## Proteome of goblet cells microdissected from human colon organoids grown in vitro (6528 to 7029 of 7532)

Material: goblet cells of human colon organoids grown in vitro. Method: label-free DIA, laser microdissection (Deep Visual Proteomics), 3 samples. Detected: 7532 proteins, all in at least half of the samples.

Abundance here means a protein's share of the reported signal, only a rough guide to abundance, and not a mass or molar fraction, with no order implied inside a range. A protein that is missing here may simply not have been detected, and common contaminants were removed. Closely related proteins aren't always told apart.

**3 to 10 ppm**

| gene | name |
| --- | --- |
| A1CF | APOBEC1 complementation factor |
| ABCD1 | ATP-binding cassette sub-family D member 1 |
| ABCD4 | Lysosomal cobalamin transporter ABCD4 |
| ABHD17C | Alpha/beta hydrolase domain-containing protein 17C |
| ACBD6 | Acyl-CoA-binding domain-containing protein 6 |
| ACP2 | Lysosomal acid phosphatase |
| ACP6 | Lysophosphatidic acid phosphatase type 6 |
| ACSM4 | Acyl-coenzyme A synthetase ACSM4, mitochondrial |
| ACTR6 | Actin-related protein 6 |
| ACTR8 | Actin-related protein 8 |
| ADAMTS17 | A disintegrin and metalloproteinase with thrombospondin motifs 17 |
| AKTIP | AKT-interacting protein |
| ALDH1A2 | Retinal dehydrogenase 2 |
| ALDH3B1 | Aldehyde dehydrogenase family 3 member B1 |
| ALDOB | Fructose-bisphosphate aldolase B |
| ANAPC13 | Anaphase-promoting complex subunit 13 |
| ANAPC16 | Anaphase-promoting complex subunit 16 |
| AP5S1 | AP-5 complex subunit sigma-1 |
| APLF | Aprataxin and PNK-like factor |
| ARHGEF10 | Rho guanine nucleotide exchange factor 10 |
| ARID4B | AT-rich interactive domain-containing protein 4B |
| ARSA | Arylsulfatase A |
| ATAD2B | ATPase family AAA domain-containing protein 2B |
| ATF2 | Cyclic AMP-dependent transcription factor ATF-2 |
| ATP11C | Phospholipid-transporting ATPase IG |
| ATP13A2 | Polyamine-transporting ATPase 13A2 |
| ATP7A | Copper-transporting ATPase 1 |
| AURKB | Aurora kinase B |
| AZU1 | Azurocidin |
| B3GALT6 | Beta-1,3-galactosyltransferase 6 |
| B3GNT8 | UDP-GlcNAc:betaGal beta-1,3-N-acetylglucosaminyltransferase 8 |
| B4GALNT3 | Beta-1,4-N-acetylgalactosaminyltransferase 3 |
| BACH1 | Transcription regulator protein BACH1 |
| BAD | Bcl2-associated agonist of cell death |
| BAHCC1 | BAH and coiled-coil domain-containing protein 1 |
| BBLN | Bublin coiled-coil protein |
| BCL7B | B-cell CLL/lymphoma 7 protein family member B |
| BCL9 | B-cell CLL/lymphoma 9 protein |
| BCO1 | Beta,beta-carotene 15,15'-dioxygenase |
| BRD9 | Bromodomain-containing protein 9 |
| BRIP1 | Fanconi anemia group J protein |
| BTBD8 | BTB/POZ domain-containing protein 8 |
| BTD | Biotinidase |
| BTN2A1 | Butyrophilin subfamily 2 member A1 |
| C1GALT1C1 | C1GALT1-specific chaperone 1 |
| C1orf21 | Uncharacterized protein C1orf21 |
| C1orf43 | Protein C1orf43 |
| C1R | Complement C1r subcomponent |
| C2orf69 | Mitochondrial protein C2orf69 |
| C6orf120 | UPF0669 protein C6orf120 |
| C9orf152 | Uncharacterized protein C9orf152 |
| CALB2 | Calretinin |
| CAPN8 | Calpain-8 |
| CARD10 | Caspase recruitment domain-containing protein 10 |
| CASC3 | Protein CASC3 |
| CASP10 | Caspase-10 |
| CASP2 | Caspase-2 |
| CAV1 | Caveolin-1 |
| CCDC32 | Coiled-coil domain-containing protein 32 |
| CCNA2 | Cyclin-A2 |
| CCNH | Cyclin-H |
| CCNT2 | Cyclin-T2 |
| CD163L1 | Scavenger receptor cysteine-rich type 1 protein M160 |
| CD248 | Endosialin |
| CD81 | CD81 antigen |
| CDCA3 | Cell division cycle-associated protein 3 |
| CDH19 | Cadherin-19 |
| CDK19 | Cyclin-dependent kinase 19 |
| CEP120 | Centrosomal protein of 120 kDa |
| CEP192 | Centrosomal protein of 192 kDa |
| CEP250 | Centrosome-associated protein CEP250 |
| CES1 | Liver carboxylesterase 1 |
| CETN3 | Centrin-3 |
| CFAP36 | Cilia- and flagella-associated protein 36 |
| CFAP97 | Cilia- and flagella-associated protein 97 |
| CFB | Complement factor B |
| CFD | Complement factor D |
| CGREF1 | Cell growth regulator with EF hand domain protein 1 |
| CHD7 | Chromodomain-helicase-DNA-binding protein 7 |
| CHEK1 | Serine/threonine-protein kinase Chk1 |
| CHKB | Choline/ethanolamine kinase |
| CHM | Rab proteins geranylgeranyltransferase component A 1 |
| CHN2 | Beta-chimaerin |
| CHST14 | Carbohydrate sulfotransferase 14 |
| CHST5 | Carbohydrate sulfotransferase 5 |
| CIR1 | Corepressor interacting with RBPJ 1 |
| CIZ1 | Cip1-interacting zinc finger protein |
| CLASRP | CLK4-associating serine/arginine rich protein |
| CLN5 | Bis(monoacylglycero)phosphate synthase CLN5 |
| CMPK2 | UMP-CMP kinase 2, mitochondrial |
| CNST | Consortin |
| COMMD7 | COMM domain-containing protein 7 |
| COQ10B | Coenzyme Q-binding protein COQ10 homolog B, mitochondrial |
| CPM | Carboxypeptidase M |
| CRABP2 | Cellular retinoic acid-binding protein 2 |
| CRACDL | CRACD-like protein |
| CRCP | DNA-directed RNA polymerase III subunit RPC9 |
| CRELD2 | Protein disulfide isomerase CRELD2 |
| CRTC1 | CREB-regulated transcription coactivator 1 |
| CST2 | Cystatin-SA |
| CTDNEP1 | CTD nuclear envelope phosphatase 1 |
| CTSL | Procathepsin L |
| CYB561 | Transmembrane ascorbate-dependent reductase CYB561 |
| CYP3A5 | Cytochrome P450 3A5 |
| DAAM1 | Disheveled-associated activator of morphogenesis 1 |
| DAPK1 | Death-associated protein kinase 1 |
| DCUN1D3 | DCN1-like protein 3 |
| DDHD2 | Triacylglycerol hydrolase DDHD2 |
| DDX55 | ATP-dependent RNA helicase DDX55 |
| DEGS1 | Sphingolipid delta(4)-desaturase DES1 |
| DENND11 | DENN domain-containing protein 11 |
| DGCR8 | Microprocessor complex subunit DGCR8 |
| DHPS | Deoxyhypusine synthase |
| DHRS9 | Dehydrogenase/reductase SDR family member 9 |
| DHX35 | Probable ATP-dependent RNA helicase DHX35 |
| DLG5 | Disks large homolog 5 |
| DOCK11 | Dedicator of cytokinesis protein 11 |
| DOK1 | Docking protein 1 |
| DPF3 | Zinc finger protein DPF3 |
| DPYD | Dihydropyrimidine dehydrogenase [NADP(+)] |
| DSN1 | Kinetochore-associated protein DSN1 homolog |
| DTNA | Dystrobrevin alpha |
| DUS2 | tRNA-dihydrouridine(20) synthase [NAD(P)+]-like |
| EDEM1 | ER degradation-enhancing alpha-mannosidase-like protein 1 |
| EFNB2 | Ephrin-B2 |
| EFR3A | Protein EFR3 homolog A |
| EHD3 | EH domain-containing protein 3 |
| EHF | ETS homologous factor |
| EIF2AK3 | Eukaryotic translation initiation factor 2-alpha kinase 3 |
| ELMO2 | Engulfment and cell motility protein 2 |
| ENTPD4 | Ectonucleoside triphosphate diphosphohydrolase 4 |
| ENTR1 | Endosome-associated-trafficking regulator 1 |
| EOGT | EGF domain-specific O-linked N-acetylglucosamine transferase |
| EPDR1 | Mammalian ependymin-related protein 1 |
| EPN2 | Epsin-2 |
| EPN3 | Epsin-3 |
| ERICH5 | Glutamate-rich protein 5 |
| ESPN | Espin |
| ESRRA | Steroid hormone receptor ERR1 |
| ETNK1 | Ethanolamine kinase 1 |
| EXOG | Nuclease EXOG, mitochondrial |
| EXPH5 | Exophilin-5 |
| FAM3A | Protein FAM3A |
| FBXO2 | F-box only protein 2 |
| FBXO21 | F-box only protein 21 |
| FBXO28 | F-box only protein 28 |
| FBXO4 | F-box only protein 4 |
| FBXO42 | F-box only protein 42 |
| FBXW9 | F-box/WD repeat-containing protein 9 |
| FDX2 | Ferredoxin-2, mitochondrial |
| FGD3 | FYVE, RhoGEF and PH domain-containing protein 3 |
| FGFR4 | Fibroblast growth factor receptor 4 |
| FHIT | Bis(5'-adenosyl)-triphosphatase |
| FHL3 | Four and a half LIM domains protein 3 |
| FKBP7 | Peptidyl-prolyl cis-trans isomerase FKBP7 |
| FKBPL | FK506-binding protein-like |
| FLCN | Folliculin |
| FLT4 | Vascular endothelial growth factor receptor 3 |
| FNBP1 | Formin-binding protein 1 |
| FSD1L | FSD1-like protein |
| FUT11 | GDP-fucose protein O-fucosyltransferase 4 |
| FYB1 | FYN-binding protein 1 |
| FZD5 | Frizzled-5 |
| GAB1 | GRB2-associated-binding protein 1 |
| GAB2 | GRB2-associated-binding protein 2 |
| GFOD1 | Glucose-fructose oxidoreductase domain-containing protein 1 |
| GIMAP7 | GTPase IMAP family member 7 |
| GK5 | Glycerol kinase 5 |
| GLT8D1 | Glycosyltransferase 8 domain-containing protein 1 |
| GMNN | Geminin |
| GPATCH1 | G patch domain-containing protein 1 |
| GPRIN3 | G protein-regulated inducer of neurite outgrowth 3 |
| GRTP1 | Growth hormone-regulated TBC protein 1 |
| GSTCD | Glutathione S-transferase C-terminal domain-containing protein |
| GSTM1 | Glutathione S-transferase Mu 1 |
| GTF2H1 | General transcription factor IIH subunit 1 |
| GTF2H4 | General transcription factor IIH subunit 4 |
| GTPBP2 | GTP-binding protein 2 |
| GTPBP3 | 5-taurinomethyluridine-[tRNA] synthase subunit GTPB3, mitochondrial |
| GYG1 | Glycogenin-1 |
| H1-1 | Histone H1.1 |
| HABP2 | Factor VII-activating protease |
| HDAC4 | Histone deacetylase 4 |
| HIKESHI | Protein Hikeshi |
| HMCES | Abasic site processing protein HMCES |
| HMCN2 | Hemicentin-2 |
| HMGXB4 | HMG domain-containing protein 4 |
| HNF1B | Hepatocyte nuclear factor 1-beta |
| HOMER3 | Homer protein homolog 3 |
| HTRA1 | Serine protease HTRA1 |
| ICMT | Protein-S-isoprenylcysteine O-methyltransferase |
| IFT172 | Intraflagellar transport protein 172 homolog |
| IFT20 | Intraflagellar transport protein 20 homolog |
| IFT74 | Intraflagellar transport protein 74 homolog |
| IKBKB | Inhibitor of nuclear factor kappa-B kinase subunit beta |
| IL37 | Interleukin-37 |
| INCENP | Inner centromere protein |
| ING3 | Inhibitor of growth protein 3 |
| INO80C | INO80 complex subunit C |
| INO80E | INO80 complex subunit E |
| INTS15 | Integrator complex subunit 15 |
| IPO8 | Importin-8 |
| IRAG2 | Inositol 1,4,5-triphosphate receptor associated 2 |
| IRAK1 | Interleukin-1 receptor-associated kinase 1 |
| ISCA1 | Iron-sulfur cluster assembly 1 homolog, mitochondrial |
| ISOC2 | Isochorismatase domain-containing protein 2 |
| ITM2B | Integral membrane protein 2B |
| ITPKC | Inositol-trisphosphate 3-kinase C |
| ITPR1 | Inositol 1,4,5-trisphosphate-gated calcium channel ITPR1 |
| IVL | Involucrin |
| IYD | Iodotyrosine deiodinase 1 |
| JADE2 | E3 ubiquitin-protein ligase Jade-2 |
| JMJD8 | JmjC domain-containing protein 8 |
| JOSD1 | Josephin-1 |
| KAT6B | Histone acetyltransferase KAT6B |
| KAT7 | Histone acetyltransferase KAT7 |
| KBTBD4 | Kelch repeat and BTB domain-containing protein 4 |
| KCNH2 | Voltage-gated inwardly rectifying potassium channel KCNH2 |
| KCTD9 | BTB/POZ domain-containing protein KCTD9 |
| KDELR2 | ER lumen protein-retaining receptor 2 |
| KDM1B | Lysine-specific histone demethylase 2 |
| KDM5A | Lysine-specific demethylase 5A |
| KHDC4 | KH homology domain-containing protein 4 |
| KHDRBS3 | KH domain-containing, RNA-binding, signal transduction-associated protein 3 |
| KIDINS220 | Kinase D-interacting substrate of 220 kDa |
| KIF14 | Kinesin-like protein KIF14 |
| KIF15 | Kinesin-like protein KIF15 |
| KLF4 | Krueppel-like factor 4 |
| KLK11 | Kallikrein-11 |
| KMT2A | Histone-lysine N-methyltransferase 2A |
| KMT2C | Histone-lysine N-methyltransferase 2C |
| LACC1 | Purine nucleoside phosphorylase LACC1 |
| LARGE2 | Xylosyl- and glucuronyltransferase LARGE2 |
| LCN15 | Lipocalin-15 |
| LENG1 | Leukocyte receptor cluster member 1 |
| LENG8 | Leukocyte receptor cluster member 8 |
| LGR4 | Leucine-rich repeat-containing G-protein coupled receptor 4 |
| LIAS | Lipoyl synthase, mitochondrial |
| LIN9 | Protein lin-9 homolog |
| LMBRD2 | G-protein coupled receptor-associated protein LMBRD2 |
| LPO | Lactoperoxidase |
| LPXN | Leupaxin |
| MANEA | Glycoprotein endo-alpha-1,2-mannosidase |
| MAP3K2 | Mitogen-activated protein kinase kinase kinase 2 |
| MAP3K6 | Mitogen-activated protein kinase kinase kinase 6 |
| MARK3 | MAP/microtubule affinity-regulating kinase 3 |
| MAST3 | Microtubule-associated serine/threonine-protein kinase 3 |
| MAST4 | Microtubule-associated serine/threonine-protein kinase 4 |
| MBNL2 | Isoform of Q5VZF2, Muscleblind-like protein 2 |
| MBTD1 | MBT domain-containing protein 1 |
| MCF2L | Guanine nucleotide exchange factor DBS |
| MCTP2 | Multiple C2 and transmembrane domain-containing protein 2 |
| MCUR1 | Mitochondrial calcium uniporter regulator 1 |
| MED10 | Mediator of RNA polymerase II transcription subunit 10 |
| MED21 | Mediator of RNA polymerase II transcription subunit 21 |
| MED26 | Mediator of RNA polymerase II transcription subunit 26 |
| METTL2B | tRNA N(3)-cytidine methyltransferase METTL2B |
| METTL9 | Protein-L-histidine N-pros-methyltransferase |
| MEX3C | RNA-binding E3 ubiquitin-protein ligase MEX3C |
| MEX3D | RNA-binding protein MEX3D |
| MGA | MAX gene-associated protein |
| MGAT4A | Alpha-1,3-mannosyl-glycoprotein 4-beta-N-acetylglucosaminyltransferase A |
| MIF4GD | MIF4G domain-containing protein |
| MLLT1 | Protein ENL |
| MLX | Max-like protein X |
| MNT | Max-binding protein MNT |
| MOCOS | Molybdenum cofactor sulfurase |
| MOGAT2 | 2-acylglycerol O-acyltransferase 2 |
| MRPL51 | Large ribosomal subunit protein mL51 |
| MTERF4 | Transcription termination factor 4, mitochondrial |
| MTFR1 | Mitochondrial fission regulator 1 |
| MTG2 | Mitochondrial ribosome-associated GTPase 2 |
| MTMR10 | Myotubularin-related protein 10 |
| MTMR14 | Phosphatidylinositol-3,5-bisphosphate 3-phosphatase MTMR14 |
| MTMR3 | Phosphatidylinositol-3,5-bisphosphate 3-phosphatase MTMR3 |
| MTRF1 | Peptide chain release factor 1, mitochondrial |
| MTRR | Methionine synthase reductase |
| MTX3 | Metaxin-3 |
| MUC20 | Mucin-20 |
| MUC6 | Mucin-6 |
| MYO1G | Unconventional myosin-Ig |
| NAB1 | NGFI-A-binding protein 1 |
| NABP2 | SOSS complex subunit B1 |
| NADK | NAD kinase |
| NBR1 | Next to BRCA1 gene 1 protein |
| NCBP2AS2 | Protein NCBP2AS2 |
| NCDN | Neurochondrin |
| NCF2 | Neutrophil cytosol factor 2 |
| NDUFAF6 | NADH dehydrogenase (ubiquinone) complex I, assembly factor 6 |
| NEK6 | Serine/threonine-protein kinase Nek6 |
| NEPRO | Nucleolus and neural progenitor protein |
| NFAT5 | Nuclear factor of activated T-cells 5 |
| NFIX | Nuclear factor 1 X-type |
| NFKBIE | NF-kappa-B inhibitor epsilon |
| NFYB | Nuclear transcription factor Y subunit beta |
| NGRN | Neugrin |
| NISCH | Nischarin |
| NRDE2 | Nuclear exosome regulator NRDE2 |
| NRP1 | Neuropilin-1 |
| NSL1 | Kinetochore-associated protein NSL1 homolog |
| NTAQ1 | Protein N-terminal glutamine amidohydrolase |
| NUF2 | Kinetochore protein Nuf2 |
| NVL | Nuclear valosin-containing protein-like |
| NXPE1 | NXPE family member 1 |
| OBSL1 | Obscurin-like protein 1 |
| OGFOD2 | 2-oxoglutarate and iron-dependent oxygenase domain-containing protein 2 |
| PADI1 | Protein-arginine deiminase type-1 |
| PAK6 | Serine/threonine-protein kinase PAK 6 |
| PALM3 | Paralemmin-3 |
| PALS2 | Protein PALS2 |
| PAN2 | PAN2-PAN3 deadenylation complex catalytic subunit PAN2 |
| PATZ1 | POZ-, AT hook-, and zinc finger-containing protein 1 |
| PAXIP1 | PAX-interacting protein 1 |
| PCDHGC3 | Protocadherin gamma-C3 |
| PDE5A | cGMP-specific 3',5'-cyclic phosphodiesterase |
| PDE8A | High affinity cAMP-specific and IBMX-insensitive 3',5'-cyclic phosphodiesterase 8A |
| PEAK1 | Inactive tyrosine-protein kinase PEAK1 |
| PEX26 | Peroxisome assembly protein 26 |
| PHACTR2 | Phosphatase and actin regulator 2 |
| PHETA2 | Sesquipedalian-2 |
| PHF12 | PHD finger protein 12 |
| PIGN | GPI ethanolamine phosphate transferase 1 |
| PIP4K2B | Phosphatidylinositol 5-phosphate 4-kinase type-2 beta |
| PJA2 | E3 ubiquitin-protein ligase Praja-2 |
| PKLR | Pyruvate kinase PKLR |
| PLEKHB1 | Pleckstrin homology domain-containing family B member 1 |
| PLEKHG6 | Pleckstrin homology domain-containing family G member 6 |
| POLE4 | DNA polymerase epsilon subunit 4 |
| POLI | DNA polymerase iota |
| POLR3H | DNA-directed RNA polymerase III subunit RPC8 |
| POM121 | Nuclear envelope pore membrane protein POM 121 |
| POMGNT1 | Protein O-linked-mannose beta-1,2-N-acetylglucosaminyltransferase 1 |
| POMGNT2 | Protein O-linked-mannose beta-1,4-N-acetylglucosaminyltransferase 2 |
| PPDPF | Pancreatic progenitor cell differentiation and proliferation factor |
| PPM1F | Protein phosphatase 1F |
| PPP1R12B | Protein phosphatase 1 regulatory subunit 12B |
| PPP2R2D | Serine/threonine-protein phosphatase 2A 55 kDa regulatory subunit B delta isoform |
| PPP2R5B | Serine/threonine-protein phosphatase 2A 56 kDa regulatory subunit beta isoform |
| PRADC1 | Protease-associated domain-containing protein 1 |
| PRB3 | Basic salivary proline-rich protein 3 |
| PRCP | Lysosomal Pro-X carboxypeptidase |
| PRDM10 | PR domain zinc finger protein 10 |
| PRKAB2 | 5'-AMP-activated protein kinase subunit beta-2 |
| PRKCZ | Protein kinase C zeta type |
| PRTN3 | Myeloblastin |
| PSEN1 | Presenilin-1 |
| PSMG4 | Proteasome assembly chaperone 4 |
| PTDSS2 | Phosphatidylserine synthase 2 |
| PTP4A1 | Protein tyrosine phosphatase type IVA 1 |
| PTPN13 | Tyrosine-protein phosphatase non-receptor type 13 |
| PTPRB | Receptor-type tyrosine-protein phosphatase beta |
| PTPRD | Receptor-type tyrosine-protein phosphatase delta |
| PTPRN2 | Receptor-type tyrosine-protein phosphatase N2 |
| PXK | PX domain-containing protein kinase-like protein |
| PYGO2 | Pygopus homolog 2 |
| RAB19 | Ras-related protein Rab-19 |
| RABEPK | Rab9 effector protein with kelch motifs |
| RBMS2 | RNA-binding motif, single-stranded-interacting protein 2 |
| RBP1 | Retinol-binding protein 1 |
| RCOR2 | REST corepressor 2 |
| RFK | Riboflavin kinase |
| RFX5 | DNA-binding protein RFX5 |
| RGS3 | Regulator of G-protein signaling 3 |
| RHBDF2 | Inactive rhomboid protein 2 |
| RILPL1 | RILP-like protein 1 |
| RIOK1 | Serine/threonine-protein kinase RIO1 |
| RIOK2 | Serine/threonine-protein kinase RIO2 |
| RMDN2 | Regulator of microtubule dynamics protein 2 |
| RMI2 | RecQ-mediated genome instability protein 2 |
| RNF169 | E3 ubiquitin-protein ligase RNF169 |
| RNF170 | E3 ubiquitin-protein ligase RNF170 |
| ROGDI | Protein rogdi homolog |
| ROR1 | Inactive tyrosine-protein kinase transmembrane receptor ROR1 |
| RRP36 | Ribosomal RNA processing protein 36 homolog |
| RSBN1L | Lysine-specific demethylase RSBN1L |
| RXRA | Retinoic acid receptor RXR-alpha |
| SAMD9 | Sterile alpha motif domain-containing protein 9 |
| SAPCD2 | Suppressor APC domain-containing protein 2 |
| SCAP | Sterol regulatory element-binding protein cleavage-activating protein |
| SCEL | Sciellin |
| SCG5 | Neuroendocrine protein 7B2 |
| SCGB1D2 | Secretoglobin family 1D member 2 |
| SEMA4C | Semaphorin-4C |
| SEMA4D | Semaphorin-4D |
| SERINC1 | Serine incorporator 1 |
| SGF29 | SAGA-associated factor 29 |
| SH2B1 | SH2B adapter protein 1 |
| SH3BP5L | SH3 domain-binding protein 5-like |
| SH3RF2 | E3 ubiquitin-protein ligase SH3RF2 |
| SHB | SH2 domain-containing adapter protein B |
| SIDT2 | SID1 transmembrane family member 2 |
| SIK3 | Serine/threonine-protein kinase SIK3 |
| SKA1 | SKA complex subunit 1 |
| SKA3 | Spindle and kinetochore-associated protein 3 |
| SKP2 | S-phase kinase-associated protein 2 |
| SLC12A4 | Solute carrier family 12 member 4 |
| SLC20A2 | Sodium-dependent phosphate transporter 2 |
| SLC25A19 | Mitochondrial thiamine pyrophosphate carrier |
| SLC30A5 | Proton-coupled zinc antiporter SLC30A5 |
| SLC38A5 | Sodium-coupled neutral amino acid transporter 5 |
| SLC3A1 | Amino acid transporter heavy chain SLC3A1 |
| SLC44A3 | Choline transporter-like protein 3 |
| SLC5A6 | Sodium-dependent multivitamin transporter |
| SLC9A3 | Sodium/hydrogen exchanger 3 |
| SLC9A6 | Sodium/hydrogen exchanger 6 |
| SMARCAD1 | SWI/SNF-related matrix-associated actin-dependent regulator of chromatin subfamily A containing DEAD/H box 1 |
| SMG5 | Nonsense-mediated mRNA decay factor SMG5 |
| SNX14 | Sorting nexin-14 |
| SNX8 | Sorting nexin-8 |
| SP6 | Transcription factor Sp6 |
| SPATS2 | Spermatogenesis-associated serine-rich protein 2 |
| SPINK1 | Serine protease inhibitor Kazal-type 1 |
| SREBF2 | Sterol regulatory element-binding protein 2 |
| SRGAP2 | SLIT-ROBO Rho GTPase-activating protein 2 |
| SSH2 | Protein phosphatase Slingshot homolog 2 |
| STAB1 | Stabilin-1 |
| STX19 | Syntaxin-19 |
| STYK1 | Tyrosine-protein kinase STYK1 |
| SULF2 | Extracellular sulfatase Sulf-2 |
| SUPT20H | Transcription factor SPT20 homolog |
| SUPT7L | STAGA complex 65 subunit gamma |
| SYT7 | Synaptotagmin-7 |
| TAF8 | Transcription initiation factor TFIID subunit 8 |
| TAOK2 | Serine/threonine-protein kinase TAO2 |
| TBC1D22B | TBC1 domain family member 22B |
| TBCK | TBC domain-containing protein kinase-like protein |
| TBP | TATA-box-binding protein |
| TCEA3 | Transcription elongation factor A protein 3 |
| TCF12 | Transcription factor 12 |
| TCF3 | Transcription factor E2-alpha |
| TCP11L1 | T-complex protein 11-like protein 1 |
| TFAP4 | Transcription factor AP-4 |
| TGFBR2 | TGF-beta receptor type-2 |
| TGIF1 | Homeobox protein TGIF1 |
| THAP12 | 52 kDa repressor of the inhibitor of the protein kinase |
| THBS3 | Thrombospondin-3 |
| THSD4 | Thrombospondin type-1 domain-containing protein 4 |
| TIMM10B | Mitochondrial import inner membrane translocase subunit Tim10 B |
| TK2 | Thymidine kinase 2, mitochondrial |
| TLK1 | Serine/threonine-protein kinase tousled-like 1 |
| TMEM106B | Transmembrane protein 106B |
| TMEM230 | Transmembrane protein 230 |
| TNFRSF10A | Tumor necrosis factor receptor superfamily member 10A |
| TONSL | Tonsoku-like protein |
| TOP3A | DNA topoisomerase 3-alpha |
| TP53BP2 | Apoptosis-stimulating of p53 protein 2 |
| TPH1 | Tryptophan 5-hydroxylase 1 |
| TPPP | Tubulin polymerization-promoting protein |
| TRABD2A | Metalloprotease TIKI1 |
| TRAF7 | E3 ubiquitin-protein ligase TRAF7 |
| TRIB3 | Tribbles homolog 3 |
| TRIM15 | E3 ubiquitin-protein ligase TRIM15 |
| TRIM38 | E3 ubiquitin-protein ligase TRIM38 |
| TRIM41 | E3 ubiquitin-protein ligase TRIM41 |
| TRMT61B | tRNA (adenine(58)-N(1))-methyltransferase, mitochondrial |
| TRUB2 | Pseudouridylate synthase TRUB2, mitochondrial |
| TSPYL1 | Testis-specific Y-encoded-like protein 1 |
| TTC9 | Tetratricopeptide repeat protein 9A |
| TUT1 | Speckle targeted PIP5K1A-regulated poly(A) polymerase |
| TYRO3 | Tyrosine-protein kinase receptor TYRO3 |
| TYSND1 | Peroxisomal leader peptide-processing protease |
| UBL3 | Ubiquitin-like protein 3 |
| UBL7 | Ubiquitin-like protein 7 |
| UBN1 | Ubinuclein-1 |
| ULK3 | Serine/threonine-protein kinase ULK3 |
| UNC119 | Protein unc-119 homolog A |
| UNC13D | Protein unc-13 homolog D |
| UNC93B1 | Protein unc-93 homolog B1 |
| UPP1 | Uridine phosphorylase 1 |
| UPRT | Uracil phosphoribosyltransferase homolog |
| URGCP | Up-regulator of cell proliferation |
| USP16 | Ubiquitin carboxyl-terminal hydrolase 16 |
| USP33 | Ubiquitin carboxyl-terminal hydrolase 33 |
| USP34 | Ubiquitin carboxyl-terminal hydrolase 34 |
| VAMP2 | Vesicle-associated membrane protein 2 |
| VEZT | Vezatin |
| VHL | von Hippel-Lindau disease tumor suppressor |
| VPS41 | Vacuolar protein sorting-associated protein 41 homolog |
| VSIG8 | V-set and immunoglobulin domain-containing protein 8 |
| VWA5B2 | von Willebrand factor A domain-containing protein 5B2 |
| WDR41 | WD repeat-containing protein 41 |
| WDR7 | WD repeat-containing protein 7 |
| WDR83 | WD repeat domain-containing protein 83 |
| WNK4 | Serine/threonine-protein kinase WNK4 |
| WRAP53 | Telomerase Cajal body protein 1 |
| YRDC | Threonylcarbamoyl-AMP synthase |
| ZBTB8OS | Protein archease |
| ZC3H12A | Endoribonuclease ZC3H12A |
| ZC3H8 | Zinc finger CCCH domain-containing protein 8 |
| ZCCHC3 | Zinc finger CCHC domain-containing protein 3 |
| ZDHHC6 | Palmitoyltransferase ZDHHC6 |
| ZFYVE1 | Zinc finger FYVE domain-containing protein 1 |
| ZGPAT | Zinc finger CCCH-type with G patch domain-containing protein |
| ZHX2 | Zinc fingers and homeoboxes protein 2 |
| ZMYND11 | Zinc finger MYND domain-containing protein 11 |
| ZNF217 | Zinc finger protein 217 |
| ZNF281 | Zinc finger protein 281 |
| ZNF451 | E3 SUMO-protein ligase ZNF451 |
| ZNF512 | Zinc finger protein 512 |
| ZNF524 | Zinc finger protein 524 |
| ZNF593 | Zinc finger protein 593 |
| ZNF768 | Zinc finger protein 768 |